# Arl14ep – ARL14 effector protein, Rattus norvegicus

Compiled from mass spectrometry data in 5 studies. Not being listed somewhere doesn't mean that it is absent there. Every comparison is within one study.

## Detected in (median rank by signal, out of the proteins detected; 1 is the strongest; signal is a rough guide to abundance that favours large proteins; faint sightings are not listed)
- cultured neuronal cells; rank 3200 of 6300 (1 study)
- INS-1E cells; rank 5300 of 10000 (1 study)
- heart primordium; rank 5000 of 7200 (1 study)

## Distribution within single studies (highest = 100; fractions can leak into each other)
- fractions of INS-1E cells: cytoplasm 100, whole 57, nucleus 50, membranes 42

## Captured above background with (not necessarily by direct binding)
- AKAP2 immunoprecipitation vs control IgG, in anti-AKAP2 immunoprecipitations from primary rat cardiac fibroblasts: quantified only in AKAP2 IP (n=3)

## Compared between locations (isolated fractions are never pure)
- membrane fraction vs total lysate, in Rattus norvegicus INS-1E cells: 1.6-fold lower (n=3)

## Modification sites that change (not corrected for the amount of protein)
- S179 and/or S182 phosphorylation (Q5FVK8): thapsigargin vs untreated, in differentiated rat L6 myotubes: 3.7-fold higher (n=4)